## Carboxylesterase 1E (Ces1e), Rattus norvegicus [Q63108]

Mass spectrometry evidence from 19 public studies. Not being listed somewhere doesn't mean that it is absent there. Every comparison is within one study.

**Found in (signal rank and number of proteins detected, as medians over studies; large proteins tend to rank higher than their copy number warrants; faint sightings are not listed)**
- muscle — #200 of 1400 (1 study)
- testis — #450 of 2900 (2 studies, 120 to 790)
- primary hepatocytes — #410 of 2200 (1 study)
- liver — #790 of 3000 (14 studies, middle half 310 to 1100)
- kidney tubules — #1200 of 5900 (1 study)
- lung — #810 of 2700 (1 study)
- kidney — #1500 of 5100 (4 studies, 330 to 2000)
- glomerulus — #2300 of 6200 (1 study)

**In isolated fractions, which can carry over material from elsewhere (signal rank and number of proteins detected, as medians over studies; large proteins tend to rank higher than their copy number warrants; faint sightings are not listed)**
- liver, microsomes — #610 of 5400 (1 study)

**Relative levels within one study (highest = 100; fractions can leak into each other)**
- liver 100, testis 24, lung 20, kidney 10

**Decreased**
- bile acid diet (1% w/w, 10 days) vs control diet — colonic epithelial cells isolated from male Wistar Munich rats — 2-fold (n=5)
- ZSF1 obese HFpEF vs WKY control — liver of rats — 1.8-fold (n=5)

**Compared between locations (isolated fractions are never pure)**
- brain vs liver — Rattus norvegicus — quantified only in liver (n=3)
- kidney vs liver — Rattus norvegicus — 4.2-fold lower (n=3)
- tubules vs glomeruli, after ex vivo perifusion — Rattus norvegicus — 3.4-fold higher (n=3)
- testis vs liver — Rattus norvegicus — 1.9-fold lower (n=3)